== LOC100789838 – W2 domain-containing protein in Glycine max ==

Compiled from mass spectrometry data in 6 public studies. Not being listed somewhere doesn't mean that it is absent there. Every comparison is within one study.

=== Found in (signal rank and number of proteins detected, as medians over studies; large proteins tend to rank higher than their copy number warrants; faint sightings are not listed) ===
root [rank 600 of 5500 (1 study)]
tofu [rank 680 of 1300 (1 study)]
seed [rank 1200 of 3500 (1 study)]
leaf [rank 1500 of 4500 (2 studies, 1200 to 1800)]
alternative protein food [rank 2700 of 4300 (1 study)]